# Proteins captured by a clickable rabeprazole probe at 0.1 µM in living human HEK293 MSR cells

Rabeprazole is a proton pump inhibitor, a prodrug that is normally activated by stomach acid and then covalently modifies cysteines on the gastric H+/K+-ATPase. The results here indicate that it can also be activated in non-acidic living cells. Human HEK293 MSR cells, a HEK293 derivative engineered to express a macrophage scavenger receptor, were exposed for 90 minutes to an azide-bearing rabeprazole analogue (Rabazi). Proteins it had conjugated were isolated by click chemistry and compared with cells given the same concentration of ordinary rabeprazole, which lacks the azide handle and cannot be captured.

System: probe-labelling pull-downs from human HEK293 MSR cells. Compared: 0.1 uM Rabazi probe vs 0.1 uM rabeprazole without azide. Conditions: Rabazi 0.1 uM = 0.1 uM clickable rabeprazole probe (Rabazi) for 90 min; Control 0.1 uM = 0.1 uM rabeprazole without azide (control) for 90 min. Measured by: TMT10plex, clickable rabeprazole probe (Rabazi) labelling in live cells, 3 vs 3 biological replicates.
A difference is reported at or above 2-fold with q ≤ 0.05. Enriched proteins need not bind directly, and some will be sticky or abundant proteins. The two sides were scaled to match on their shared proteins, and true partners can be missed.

Of 645 proteins tested, 3 were enriched.

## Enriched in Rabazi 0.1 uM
  DENR [3×]
  IRF2BP2 [2.6×]
  IRF2BPL [2.4×]

At this lowest dose three proteins are captured above the control: density-regulated protein (DENR) and two members of the IRF2BP family of interferon regulatory factor 2-binding proteins. DENR carries a cysteine-rich zinc-binding site that rabeprazole can modify at neutral pH, and the IRF2BP proteins also contain zinc-binding domains. Enrichment in this kind of experiment reflects how strongly a protein is conjugated and captured, not how much of it the cell contains.